# KANSL1L, KAT8 regulatory NSL complex subunit 1-like protein, Homo sapiens [A0AUZ9]

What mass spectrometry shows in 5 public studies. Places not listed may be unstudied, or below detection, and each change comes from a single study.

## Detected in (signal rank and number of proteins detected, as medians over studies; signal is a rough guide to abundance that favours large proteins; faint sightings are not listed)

- hCMEC/D3 cells; #1700 of 3200 (1 study)
- low-grade serous ovarian carcinoma cell lines; #3600 of 5500 (1 study)

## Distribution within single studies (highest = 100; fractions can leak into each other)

- Kasumi-9 cells 100, TMD5 cells 98, MHH-CALL-3 cells 93, COG-LL-319h cells 80, down to CCRF-HSB-2 cells 17

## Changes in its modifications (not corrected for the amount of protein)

- K693 acetylation (A0AUZ9): KANSL2 knockout vs wild type — human JJN3 multiple myeloma cells — 1.7x lower (n=4)
- S87 phosphorylation (A0AUZ9): 30 min anti-IgM stimulation vs unstimulated, both with DMSO solvent — human BL-2 Burkitt lymphoma cells — 1.5x lower (n=2)